## Bos taurus TMSB4 (Thymosin beta-4) [P62326]

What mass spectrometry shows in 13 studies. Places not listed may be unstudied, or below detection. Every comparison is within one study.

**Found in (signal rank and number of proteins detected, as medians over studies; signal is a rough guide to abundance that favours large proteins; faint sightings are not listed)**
- testis	rank 41 of 4400 (1 study)
- corpus luteum	rank 50 of 1700 (1 study)
- rumen wall	rank 43 of 560 (1 study)
- oocytes	rank 46 of 560 (1 study)
- anterior pituitary	rank 160 of 3800 (1 study)
- cerebral cortex	rank 260 of 1200 (1 study)
- arcuate nucleus	rank 550 of 4300 (1 study)
- myoblasts	rank 840 of 4800 (1 study)
- rumen epithelium	rank 860 of 3000 (1 study)
- milk somatic cells	rank 770 of 1500 (1 study)
- granulosa cells	rank 1500 of 4100 (1 study)

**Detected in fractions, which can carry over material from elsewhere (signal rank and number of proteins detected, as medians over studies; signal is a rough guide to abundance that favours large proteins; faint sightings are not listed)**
- lens cortex, soluble fraction	rank 120 of 710 (1 study)
- uterine fluid, extracellular vesicles	rank 480 of 2100 (1 study)

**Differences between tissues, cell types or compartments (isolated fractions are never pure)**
- outer cortex region 1 vs outer cortex region 2 — insoluble fraction of lens cortex fiber cells from bovine lenses — 3.7-fold higher (n=4)
- outer cortex region 1 vs outer cortex region 2 — soluble fraction of lens cortex fiber cells from bovine lenses — 1.8-fold higher (n=4)
- outer cortex region 2 vs inner cortex — soluble fraction of lens cortex fiber cells from bovine lenses — 3-fold higher (n=4)